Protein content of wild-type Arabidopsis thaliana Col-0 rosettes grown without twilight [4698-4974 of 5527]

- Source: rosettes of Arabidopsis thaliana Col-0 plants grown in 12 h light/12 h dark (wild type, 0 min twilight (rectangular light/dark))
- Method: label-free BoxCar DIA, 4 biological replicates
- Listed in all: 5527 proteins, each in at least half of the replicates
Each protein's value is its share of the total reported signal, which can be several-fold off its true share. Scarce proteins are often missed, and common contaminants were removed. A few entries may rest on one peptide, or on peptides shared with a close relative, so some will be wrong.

- AT1G16810, 7-dehydrocholesterol reductase-like protein  2.7 ppm
- GPDHC1/At3g07690, Glycerol-3-phosphate dehydrogenase [NAD(+)] GPDHC1, cytosolic [O22216]  2.6 ppm
- SUN1, SUN domain-containing protein 1 [Q9FF75]  2.6 ppm
- SBT3.13, Subtilisin-like protease SBT3.13 [Q8GUK4]  2.6 ppm
- At5g56590, Glucan endo-1,3-beta-glucosidase 13 [Q9FJU9]  2.6 ppm
- At2g23200, Probable receptor-like protein kinase At2g23200 [O22187]  2.6 ppm
- CRK40, Cysteine-rich receptor-like protein kinase 40 [Q9SYS3]  2.6 ppm, found in 3 of 4
- At3g26410, tRNA modification 11 protein [AT3G26410]  2.6 ppm
- FIB1, rRNA 2'-O-methyltransferase fibrillarin 1 [Q9FEF8]  2.6 ppm
- At5g09995, transmembrane protein [AT5G09995]  2.6 ppm
- At4g13500, transmembrane protein [AT4G13500]  2.6 ppm
- At1g28660, GDSL esterase/lipase At1g28660 [Q9FPE4]  2.6 ppm
- AT3G27160.1, Ribosomal protein S21 family protein  2.6 ppm
- UAH, Ureidoglycolate hydrolase [Q8VXY9]  2.6 ppm
- At1g04350, 1-aminocyclopropane-1-carboxylate oxidase homolog 6 [P93824]  2.6 ppm
- MEE14, CCG-binding protein 1 [Q9XIM0]  2.6 ppm
- TOM6, Mitochondrial import receptor subunit TOM6 homolog [Q9XIA7]  2.6 ppm, found in 3 of 4
- ORP3B, Oxysterol-binding protein-related protein 3B [Q9SR33]  2.6 ppm
- HAL3A, Phosphopantothenoylcysteine decarboxylase [Q9SWE5]  2.6 ppm
- TOL2, TOM1-like protein 2 [Q9LNC6]  2.6 ppm
- LARP1B, La-related protein 1B [Q8RWR2]  2.6 ppm
- At5g13210, AT5g13210/T31B5_30 [AT5G13210]  2.6 ppm
- SH3P2, SH3 domain-containing protein 2 [Q8VWF1]  2.5 ppm
- AT1G67890.1, PAS domain-containing protein tyrosine kinase family protein  2.5 ppm, found in 3 of 4
- NSUN5, 25S rRNA (cytosine-C(5))-methyltransferase NSUN5 [Q8GYE8]  2.5 ppm
- AT5G58200, Calcineurin-like metallo-phosphoesterase superfamily protein  2.5 ppm
- At3g19950, E3 ubiquitin-protein ligase RING1-like [Q8LPN7]  2.5 ppm
- TFIIB1, Transcription initiation factor IIB-1 [P48512]  2.5 ppm
- THY-1, Bifunctional dihydrofolate reductase-thymidylate synthase 1 [Q05762]  2.5 ppm
- AUG4, AUGMIN subunit 4 [Q8GYM3]  2.5 ppm, found in 3 of 4
- BOLA2, Protein BOLA2 [Q9FIC3]  2.5 ppm
- LARP1A, La-related protein 1A [Q940X9]  2.5 ppm
- ATS3B, Embryo-specific protein ATS3B [Q6NPM5]  2.5 ppm
- GNAT5, GCN5-related N-acetyltransferase 5, chloroplastic [Q9LR91]  2.5 ppm, found in 3 of 4
- PUX7, Plant UBX domain-containing protein 7 [Q94JZ8]  2.5 ppm, found in 3 of 4
- RTNLB4, Reticulon-like protein B4 [Q9FFS0]  2.5 ppm
- At5g63260, Zinc finger CCCH domain-containing protein 67 [Q5RJC5]  2.5 ppm, found in 3 of 4
- POT4, Potassium transporter 4 [Q9LD18]  2.5 ppm, found in 3 of 4
- SPT6, Transcription elongation factor SPT6 homolog [A8MS85]  2.4 ppm
- DG1, Pentatricopeptide repeat-containing protein At5g67570, chloroplastic [Q9FJW6]  2.4 ppm
- ACL5, Thermospermine synthase ACAULIS5 [Q9S7X6]  2.4 ppm
- At1g29840, alpha/beta-Hydrolases superfamily protein [AT1G29840]  2.4 ppm
- AT3G56820, RmlC-type cupin  2.4 ppm, found in 3 of 4
- EDS1, Protein EDS1 [Q9SU72]  2.4 ppm
- MCM5, DNA replication licensing factor MCM5 [O80786]  2.4 ppm, found in 3 of 4
- NOI4, Protein NOI4 [O22633]  2.4 ppm
- PNG1, Peptide-N(4)-(N-acetyl-beta-glucosaminyl)asparagine amidase [Q9FGY9]  2.4 ppm
- AT2G24290, ubiquitin-associated protein (DUF1068)  2.4 ppm
- COG4, Conserved oligomeric Golgi complex subunit 4 [Q8L838]  2.4 ppm
- CAMTA3, Calmodulin-binding transcription activator 3 [Q8GSA7]  2.4 ppm
- AT5G51220, ubiquinol-cytochrome C chaperone family protein  2.4 ppm, found in 3 of 4
- PIN4, Auxin efflux carrier component 4 [Q8RWZ6]  2.4 ppm
- RH18, DEAD-box ATP-dependent RNA helicase 18 [Q9FLB0]  2.4 ppm
- PME18, Pectinesterase/pectinesterase inhibitor 18 [Q1JPL7]  2.4 ppm
- AT4G19150, Ankyrin repeat family protein  2.4 ppm
- VPS9A, Vacuolar protein sorting-associated protein 9A [Q9LT31]  2.4 ppm
- GAUT9, Probable galacturonosyltransferase 9 [Q9FWA4]  2.4 ppm
- At1g19880, Regulator of chromosome condensation (RCC1) family protein [AT1G19880]  2.4 ppm, found in 3 of 4
- RGTA1, Geranylgeranyl transferase type-2 subunit alpha 1 [Q8VYB7]  2.4 ppm
- AT4G15790, uveal autoantigen with coiled-coil/ankyrin  2.4 ppm
- AT5G64130, cAMP-regulated phosphoprotein 19-related protein  2.4 ppm
- SVR1, Putative ribosomal large subunit pseudouridine synthase SVR1, chloroplastic [Q8L960]  2.4 ppm, found in 3 of 4
- CIP7, COP1-interacting protein 7 [O80386]  2.4 ppm
- GPA1, Guanine nucleotide-binding protein alpha-1 subunit [P18064]  2.4 ppm
- At2g20020, CRS2-associated factor 1, chloroplastic [Q9SL79]  2.4 ppm
- At1g60770, Large ribosomal subunit protein mL101 (rPPR4) [O22714]  2.4 ppm
- At2g44730, Alcohol dehydrogenase transcription factor Myb/SANT-like family protein [AT2G44730]  2.4 ppm
- PPR4, Pentatricopeptide repeat-containing protein At5g04810, chloroplastic [Q0WMY5]  2.3 ppm
- GH3.17, Indole-3-acetic acid-amido synthetase GH3.17 [Q9FZ87]  2.3 ppm
- NFD3, Small ribosomal subunit protein uS11m [Q8VZT8]  2.3 ppm
- AT5G08450.1, zinc finger CCCH domain protein  2.3 ppm
- CLPX3, CLP protease regulatory subunit CLPX3, mitochondrial [Q66GN9]  2.3 ppm
- SECA2, Protein translocase subunit SECA2, chloroplastic [D8WUA4]  2.3 ppm
- At1g71350, eukaryotic translation initiation factor SUI1 family protein [AT1G71350]  2.3 ppm
- CLPS3, Protein CLP1 homolog [Q9SR06]  2.3 ppm
- At5g49930, zinc knuckle (CCHC-type) family protein [AT5G49930]  2.3 ppm
- CATHB2, Cathepsin B-like protease 2 [Q93VC9]  2.3 ppm
- UGT89A2, UDP-glycosyltransferase 89A2 [Q9LZD8]  2.3 ppm
- AT5G11500, coiled-coil protein  2.3 ppm
- SARD4, Protein SAR DEFICIENT 4 [Q9FLY0]  2.3 ppm, found in 3 of 4
- CRK10, Cysteine-rich receptor-like protein kinase 10 [Q8GYA4]  2.3 ppm
- TH2, Bifunctional TH2 protein, mitochondrial [F4KFT7]  2.3 ppm
- At4g35335, CMP-sialic acid transporter 4 [F4JN00]  2.3 ppm
- VIR, Protein virilizer homolog [F4J8G7]  2.3 ppm
- TOZ, Protein TORMOZ EMBRYO DEFECTIVE [Q9LFE2]  2.3 ppm
- AT3G49990.1, Low temperature viability protein  2.2 ppm
- AT3G09250, Nuclear transport factor 2 (NTF2) family protein  2.2 ppm
- AT1G71750, Hypoxanthine-guanine phosphoribosyltransferase  2.2 ppm
- TIR1, Protein TRANSPORT INHIBITOR RESPONSE 1 [Q570C0]  2.2 ppm, found in 2 of 4
- At5g03890, DUF4228 domain protein [AT5G03890]  2.2 ppm
- At3g01400, ARM repeat superfamily protein [AT3G01400]  2.2 ppm
- THO2, THO complex subunit 2 [F4IAT2]  2.2 ppm
- AT5G24810, ABC1 family protein  2.2 ppm
- VAMP713, Vesicle-associated membrane protein 713 [Q9LFP1]  2.2 ppm
- ARC5, Dynamin-like protein ARC5 [Q84N64]  2.2 ppm, found in 3 of 4
- At3g12180, Protein cornichon homolog 1 [Q9C7D7]  2.2 ppm
- NFYC9, Nuclear transcription factor Y subunit C-9 [Q8L4B2]  2.2 ppm
- At4g33640, Costars family protein At4g33640 [Q8LBN7]  2.2 ppm
- KTI12, Protein KTI12 homolog [Q9LMH0]  2.2 ppm
- TOM20-4, Mitochondrial import receptor subunit TOM20-4 [P82805]  2.2 ppm
- AT4G31210, DNA topoisomerase%2C type IA%2C core  2.2 ppm
- CUV, Pre-mRNA-splicing factor ATP-dependent RNA helicase DEAH7 [F4K2E9]  2.2 ppm
- COBL7, COBRA-like protein 7 [Q8GZ17]  2.2 ppm
- At3g51010, protein translocase subunit [AT3G51010]  2.2 ppm
- HGO, Homogentisate 1,2-dioxygenase [Q9ZRA2]  2.2 ppm
- CWINV1, Beta-fructofuranosidase, insoluble isoenzyme CWINV1 [Q43866]  2.2 ppm
- M3KE1, MAP3K epsilon protein kinase 1 [Q9LJD8]  2.1 ppm
- At2g27140, HSP20-like chaperones superfamily protein [AT2G27140]  2.1 ppm
- OR, Protein ORANGE, chloroplastic [Q9FKF4]  2.1 ppm, found in 3 of 4
- At2g38870, Serine protease inhibitor%2C potato inhibitor I-type family protein [AT2G38870]  2.1 ppm
- PER47, Peroxidase 47 [Q9SZB9]  2.1 ppm
- At1g15480, Pentatricopeptide repeat-containing protein At1g15480, mitochondrial [Q9XI21]  2.1 ppm, found in 2 of 4
- GEBPL, GLABROUS1 enhancer-binding protein-like [Q9SB42]  2.1 ppm
- At4g33400, Vacuolar import/degradation%2C Vid27-related protein [AT4G33400]  2.1 ppm
- At5g19150, ATP-dependent (S)-NAD(P)H-hydrate dehydratase [Q94AF2]  2.1 ppm
- AT4G40050, signal transducer%2C putative (DUF3550/UPF0682)  2.1 ppm
- At5g14790, ARM repeat superfamily protein [AT5G14790]  2.1 ppm
- TCP21/TCP7, Transcription factor TCP21 [Q9FTA2]  2.1 ppm
- AT4G10970, ribosome maturation factor  2.1 ppm
- PPT2, Phosphoenolpyruvate/phosphate translocator 2, chloroplastic [Q8H0T6]  2.1 ppm
- SBT4.14, Subtilisin-like protease SBT4.14 [Q9LLL8]  2.1 ppm
- PER3, Peroxidase 3 [O23044]  2.1 ppm
- CBP60B, Calmodulin-binding protein 60 B [Q9FKL6]  2.1 ppm
- EMB506, Ankyrin repeat domain-containing protein EMB506, chloroplastic [Q9SQK3]  2.1 ppm
- TNO1, Trans-Golgi network-localized SYP41-interacting protein 1 [F4I9A2]  2.1 ppm
- MOS11, Protein MODIFIER OF SNC1 11 [Q9LZ08]  2.1 ppm
- MTV1, Protein MODIFIED TRANSPORT TO THE VACUOLE 1 [Q9C5H4]  2.1 ppm
- At1g29370, RNA polymerase II degradation factor-like protein (DUF1296) [AT1G29370]  2.1 ppm
- RDM4, RNA-directed DNA methylation 4 [Q8GYP3]  2 ppm
- AT2G32850, Protein kinase superfamily protein  2 ppm
- VPS35C, Vacuolar protein sorting-associated protein 35C [A8R7K9]  2 ppm
- At4g30030, Eukaryotic aspartyl protease family protein [AT4G30030]  2 ppm
- KIN14M/KIN14N, Kinesin-like protein KIN-14M [P46864]  2 ppm, found in 3 of 4
- At5g25040, Probable folate-biopterin transporter 5 [F4KIL8]  2 ppm
- At5g12190, Splicing factor 3B subunit 6-like protein [Q9FMP4]  2 ppm, found in 2 of 4
- At2g17300, Uncharacterized protein [AT2G17300]  2 ppm
- TIM9, Mitochondrial import inner membrane translocase subunit TIM9 [Q9XGX9]  2 ppm
- TPS5, Alpha,alpha-trehalose-phosphate synthase [UDP-forming] 5 [O23617]  2 ppm
- AT5G48370, Thioesterase/thiol ester dehydrase-isomerase superfamily protein  2 ppm
- XCP2, Cysteine protease XCP2 [Q9LM66]  2 ppm
- STY13, Serine/threonine-protein kinase STY13 [Q9ZQ31]  2 ppm
- CHR11, ISWI chromatin-remodeling complex ATPase CHR11 [Q8RWY3]  2 ppm
- At4g17650, Polyketide cyclase / dehydrase and lipid transport protein [AT4G17650]  2 ppm, found in 3 of 4
- At3g61200, Thioesterase superfamily protein [AT3G61200]  2 ppm
- SNAP33, SNAP25 homologous protein SNAP33 [Q9S7P9]  2 ppm
- AE7, Protein AE7 [Q9C9G6]  2 ppm
- AT3G55140, Pectin lyase-like superfamily protein  2 ppm
- At4g30845, DNA-directed RNA polymerase subunit beta [AT4G30845]  2 ppm
- At1g10310, NADPH-dependent pterin aldehyde reductase [Q9SY73]  2 ppm
- PSL4, Glucosidase 2 subunit beta [Q9FM96]  2 ppm
- At4g07390/At5g59470, Mannose-P-dolichol utilization defect 1 protein homolog 2 [Q8VY63]  2 ppm
- RID2, 18S rRNA (guanine-N(7))-methyltransferase RID2 [Q9LVD0]  2 ppm, found in 2 of 4
- AKRP, Ankyrin repeat domain-containing protein, chloroplastic [Q05753]  2 ppm
- AT1G18660, zinc finger (C3HC4-type RING finger) family protein  2 ppm, found in 3 of 4
- SCD1, DENN domain and WD repeat-containing protein SCD1 [Q8RXA7]  2 ppm
- NEDD1, Protein NEDD1 [B3H5K9]  2 ppm
- FREE1, Protein FREE1 [Q9ASS2]  2 ppm
- AT2G42320, nucleolar protein gar2-like protein  2 ppm
- At5g22480, ZPR1 zinc-finger domain protein [AT5G22480]  2 ppm
- PNM1, Small ribosomal subunit protein mL104 (rPPR9) [Q9FME4]  2 ppm
- PUB43, U-box domain-containing protein 43 [Q9SFX2]  1.9 ppm
- PGR3, Pentatricopeptide repeat-containing protein At4g31850, chloroplastic [Q9SZ52]  1.9 ppm, found in 3 of 4
- At5g53330, Ubiquitin-associated/translation elongation factor EF1B protein [AT5G53330]  1.9 ppm, found in 3 of 4
- AT3G51610.1, ATP-dependent helicase/deoxyribonuclease subunit B  1.9 ppm, found in 3 of 4
- PPD7, PsbP domain-containing protein 7, chloroplastic [F4J7A7]  1.9 ppm
- IMK3, Probable leucine-rich repeat receptor-like protein kinase IMK3 [C0LGP9]  1.9 ppm
- PEX14, Peroxisomal membrane protein PEX14 [Q9FXT6]  1.9 ppm
- AT5G16980, Zinc-binding dehydrogenase family protein  1.9 ppm
- MAP2B, Methionine aminopeptidase 2B [Q56Y85]  1.9 ppm
- AT3G23640.1, heteroglycan glucosidase 1  1.9 ppm
- HIPP07, Heavy metal-associated isoprenylated plant protein 7 [Q9C5D3]  1.9 ppm
- At3g13940, DNA binding / DNA-directed RNA polymerase [AT3G13940]  1.9 ppm
- AT1G70100, neurofilament heavy protein  1.9 ppm
- AT1G23490.1, ADP-ribosylation factor 1  1.9 ppm, found in 3 of 4
- ndhL, NAD(P)H-quinone oxidoreductase subunit L, chloroplastic [Q9CAC5]  1.9 ppm
- RFC1, Replication factor C subunit 1 [Q9C587]  1.9 ppm
- AT5G63050.1, embryo defective 2759  1.9 ppm
- CERK1, Chitin elicitor receptor kinase 1 [A8R7E6]  1.9 ppm, found in 2 of 4
- At3g62240, RING/U-box superfamily protein [AT3G62240]  1.9 ppm
- At5g48020, 2-oxoglutarate (2OG) and Fe(II)-dependent oxygenase superfamily protein [AT5G48020]  1.8 ppm, found in 3 of 4
- At5g38890, Nucleic acid-binding%2C OB-fold-like protein [AT5G38890]  1.8 ppm, found in 2 of 4
- At4g32960, BRISC/BRCA1-A complex protein [AT4G32960]  1.8 ppm, found in 3 of 4
- CYP40, Peptidyl-prolyl cis-trans isomerase CYP40 [Q9C566]  1.8 ppm
- RPL13AC, Large ribosomal subunit protein uL13x [Q9SVR0]  1.8 ppm, found in 3 of 4
- SBT1.5, Subtilisin-like protease SBT1.5 [Q9LUM3]  1.8 ppm
- ATG7, Ubiquitin-like modifier-activating enzyme atg7 [Q94CD5]  1.8 ppm, found in 3 of 4
- RPS9M, Small ribosomal subunit protein uS9m [Q8L6Z4]  1.8 ppm
- At5g51880, 2-oxoglutarate (2OG) and Fe(II)-dependent oxygenase superfamily protein [AT5G51880]  1.8 ppm
- AT2G37680, glucose-induced degradation-like protein  1.8 ppm
- HMGB5, High mobility group B protein 5 [O49597]  1.8 ppm
- PHYB, Phytochrome B [P14713]  1.8 ppm
- GAUT10, Probable galacturonosyltransferase 10 [Q9SKT6]  1.8 ppm
- At4g25290, DNA photolyase [AT4G25290]  1.8 ppm, found in 3 of 4
- AT3G13200.1, Cwf15 / Cwc15 cell cycle control family protein  1.8 ppm, found in 3 of 4
- RFS2, Probable galactinol--sucrose galactosyltransferase 2 [Q94A08]  1.8 ppm
- AT5G41180.1, leucine-rich repeat transmembrane protein kinase family protein  1.8 ppm, found in 2 of 4
- At1g67900, BTB/POZ domain-containing protein At1g67900 [Q9C9V6]  1.8 ppm
- INT4, Inositol transporter 4 [O23492]  1.8 ppm
- At5g55960, transmembrane protein C9orf5 protein [AT5G55960]  1.8 ppm
- COQ3, Ubiquinone biosynthesis O-methyltransferase, mitochondrial [O49354]  1.8 ppm
- At1g69460, Transmembrane emp24 domain-containing protein p24delta10 [Q8VY92]  1.8 ppm
- DOT2, SART-1 family protein DOT2 [Q9LFE0]  1.8 ppm
- GET3C, ATPase GET3C [Q5XF80]  1.8 ppm, found in 2 of 4
- PIP5K7, Phosphatidylinositol 4-phosphate 5-kinase 7 [Q9SUI2]  1.8 ppm
- At2g34357, ARM repeat superfamily protein [AT2G34357]  1.8 ppm
- CSLB4, Cellulose synthase-like protein B4 [O80891]  1.8 ppm
- At2g15900, phox domain-containing protein [AT2G15900]  1.8 ppm
- AHL14, AT-hook motif nuclear-localized protein 14 [A1L4X7]  1.8 ppm
- ATJ6, Chaperone protein dnaJ 6 [Q9FL54]  1.8 ppm
- NAT12, Nucleobase-ascorbate transporter 12 [Q3E7D0]  1.7 ppm
- MSI4, WD-40 repeat-containing protein MSI4 [O22607]  1.7 ppm
- RAD23A, Probable ubiquitin receptor RAD23a [Q84L32]  1.7 ppm
- At1g63310, Uncharacterized protein At1g63310 [AT1G63310]  1.7 ppm
- AT3G52170, DNA binding protein  1.7 ppm
- RBP47B, Polyadenylate-binding protein RBP47B [Q0WW84]  1.7 ppm
- AT3G17340, ARM repeat superfamily protein  1.7 ppm
- At3g01520, Universal stress protein A-like protein [Q8LGG8]  1.7 ppm
- At1g30680, Twinkle homolog protein, chloroplastic/mitochondrial [B5X582]  1.7 ppm
- ZFWD2, Zinc finger CCCH domain-containing protein 63 [Q9FNZ1]  1.7 ppm
- EIF4E1, Eukaryotic translation initiation factor 4E-1 [O23252]  1.7 ppm
- P4H7, Probable prolyl 4-hydroxylase 7 [Q8L970]  1.7 ppm
- AT3G59820.1, LETM1-like protein  1.7 ppm
- BIG1, Brefeldin A-inhibited guanine nucleotide-exchange protein 1 [F4JSZ5]  1.7 ppm
- At2g48020, Sugar transporter ERD6-like 7 [P93051]  1.7 ppm, found in 3 of 4
- At3g11800, Expp1 protein [AT3G11800]  1.7 ppm
- CSU1, E3 ubiquitin-protein ligase CSU1 [Q9SY88]  1.7 ppm
- CRY2, Cryptochrome-2 [Q96524]  1.7 ppm
- GB1, Guanine nucleotide-binding protein subunit beta [P49177]  1.7 ppm
- RBOHD, Respiratory burst oxidase homolog protein D [Q9FIJ0]  1.7 ppm
- AT1G33230, TMPIT-like protein  1.7 ppm
- AT1G27752, Ubiquitin system component Cue protein  1.6 ppm
- AT5G41540.1, Disease resistance protein (TIR-NBS-LRR class) family  1.6 ppm, found in 3 of 4
- AT3G04890, adenine phosphoribosyltransferase-like protein%2C putative (DUF2358)  1.6 ppm
- CPK9, Calcium-dependent protein kinase 9 [Q38868]  1.6 ppm
- ABCB26, ABC transporter B family member 26, chloroplastic [Q8RY46]  1.6 ppm
- AT3G24200.1, FAD/NAD(P)-binding oxidoreductase family protein  1.6 ppm
- CAD1, MACPF domain-containing protein CAD1 [Q9C7N2]  1.6 ppm
- AT1G16560, Per1-like family protein  1.6 ppm, found in 3 of 4
- At1g27150, Tetratricopeptide repeat (TPR)-like superfamily protein [AT1G27150]  1.6 ppm
- SAG13, Senescence-associated protein 13 [Q9ZW18]  1.6 ppm
- BBR, E3 ubiquitin ligase BIG BROTHER-related [Q9LT17]  1.6 ppm
- AMT2, Ammonium transporter 2 [Q9M6N7]  1.6 ppm, found in 2 of 4
- ECA4, Calcium-transporting ATPase 4, endoplasmic reticulum-type [Q9XES1]  1.6 ppm
- TS2, Threonine synthase 2, chloroplastic [Q9SSP5]  1.6 ppm
- At1g55090, Glutamine-dependent NAD(+) synthetase [Q9C723]  1.6 ppm
- AT3G13224, RNA-binding (RRM/RBD/RNP motifs) family protein  1.6 ppm
- NUP85, Nuclear pore complex protein NUP85 [Q8RXH2]  1.6 ppm, found in 3 of 4
- CRF5, Ethylene-responsive transcription factor CRF5 [O82339]  1.6 ppm
- MOT2, Molybdate transporter 2 [Q0WP36]  1.6 ppm
- At5g45490, Probable disease resistance protein At5g45490 [Q9FHI7]  1.6 ppm
- AT4G25170, Transmembrane protein  1.5 ppm
- ABCC8, ABC transporter C family member 8 [Q8LGU1]  1.5 ppm, found in 2 of 4
- At3g44150, Expp1 protein [AT3G44150]  1.5 ppm
- At5g14680, Adenine nucleotide alpha hydrolases-like superfamily protein [AT5G14680]  1.5 ppm
- AT1G03280, Transcription factor TFIIE%2C alpha subunit  1.5 ppm
- At3g52640/At3g52650, Nicastrin [Q8GUM5]  1.5 ppm
- CSI3, Protein CELLULOSE SYNTHASE INTERACTIVE 3 [F4I718]  1.5 ppm
- At5g16730, WEB family protein At5g16730, chloroplastic [Q9LFE4]  1.5 ppm
- LCB2b/LCB2a, Long chain base biosynthesis protein 2b [Q9M304]  1.5 ppm
- AIG2A, Protein AIG2 A [P54121]  1.5 ppm
- TOM1, Tobamovirus multiplication protein 1 [Q9FEG2]  1.5 ppm
- At4g22505, Bifunctional inhibitor/lipid-transfer protein/seed storage 2S albumin superfamily protein [AT4G22505]  1.5 ppm, found in 3 of 4
- At2g46900, transcription factor-like protein [AT2G46900]  1.5 ppm
- AT3G23900, RNA recognition motif (RRM)-containing protein  1.5 ppm
- ACBP1, Acyl-CoA-binding domain-containing protein 1 [Q9SM23]  1.5 ppm
- At2g24280, alpha/beta-Hydrolases superfamily protein [AT2G24280]  1.5 ppm
- At1g07210, Ribosomal protein S18 [AT1G07210]  1.5 ppm
- ATG5, Autophagy protein 5 [Q9FFI2]  1.4 ppm, found in 3 of 4
- VIP2, Protein PAF1 homolog [F4HQA1]  1.4 ppm
- AT2G03140, alpha/beta-Hydrolases superfamily protein  1.4 ppm
- DABB1, Stress-response A/B barrel domain-containing protein DABB1 [Q9SYD8]  1.4 ppm, found in 3 of 4
- NPC5, Non-specific phospholipase C5 [Q9S816]  1.4 ppm
- At3g18580, Nucleic acid-binding%2C OB-fold-like protein [AT3G18580]  1.4 ppm, found in 3 of 4
- At2g01870, transmembrane protein [AT2G01870]  1.4 ppm
- CYP59, Peptidyl-prolyl cis-trans isomerase CYP59 [Q6Q151]  1.4 ppm
- At5g23680, Sterile alpha motif (SAM) domain-containing protein [AT5G23680]  1.4 ppm
- At5g64090, hyccin [AT5G64090]  1.4 ppm